# Hippocampal proteome of rTg4510 tau transgenic mice treated with GSK2606414 versus vehicle

rTg4510 mice overexpress human P301L tau in the forebrain and develop tau pathology, brain atrophy and cognitive deficits. Four-month-old female transgenic mice were given the kinase inhibitor GSK2606414 or vehicle by oral gavage for about a month before their hippocampi were analysed. GSK2606414 was designed as a PERK inhibitor but also blocks many other kinases at low micromolar concentrations. In this study its benefits at this age did not depend on PERK and occurred without a change in tau phosphorylation.

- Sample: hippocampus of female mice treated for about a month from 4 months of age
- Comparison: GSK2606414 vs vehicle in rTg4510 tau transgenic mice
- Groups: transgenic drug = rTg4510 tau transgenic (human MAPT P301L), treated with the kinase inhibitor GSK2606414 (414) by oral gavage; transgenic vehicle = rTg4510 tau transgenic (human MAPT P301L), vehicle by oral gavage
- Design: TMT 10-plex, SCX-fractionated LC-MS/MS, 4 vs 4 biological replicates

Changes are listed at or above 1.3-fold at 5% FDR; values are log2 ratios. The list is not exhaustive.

Of 1096 proteins compared, none was higher and 1 lower in “transgenic drug” than in “transgenic vehicle”.

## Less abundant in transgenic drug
{"gene": "Cpne6", "protein": "Copine-6", "log2 fold change": -0.5, "consistent replicates": "4/4"}

Copine-6 is lower with treatment. Copine-6 is a calcium-dependent membrane-binding protein enriched in hippocampal neurons and implicated in activity-dependent remodelling of dendritic spines.